== Guanylate kinase (oya), Drosophila melanogaster [Q9VTB3] ==

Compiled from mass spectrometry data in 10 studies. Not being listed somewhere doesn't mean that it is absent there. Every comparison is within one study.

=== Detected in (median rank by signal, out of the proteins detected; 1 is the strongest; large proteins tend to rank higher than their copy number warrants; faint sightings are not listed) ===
  head | #950 of 4600 (2 studies, 520 to 1400)
  prepupa | #1500 of 6900 (1 study)
  larva | #1600 of 5100 (2 studies, 1500 to 1800)
  S2R+ cells | #1500 of 4200 (1 study)
  midgut | #920 of 1400 (1 study)
  testis | #2900 of 5700 (1 study)

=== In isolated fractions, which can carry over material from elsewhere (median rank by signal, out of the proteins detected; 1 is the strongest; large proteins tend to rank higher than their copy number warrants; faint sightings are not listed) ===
  Kc167 cells, nucleus | #470 of 3600 (1 study)
  S2 cells, lipid droplets | #1200 of 4100 (1 study)

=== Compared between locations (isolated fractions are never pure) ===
  Drosophila melanogaster; jump muscle vs flight muscle: 1.9× higher (n=2)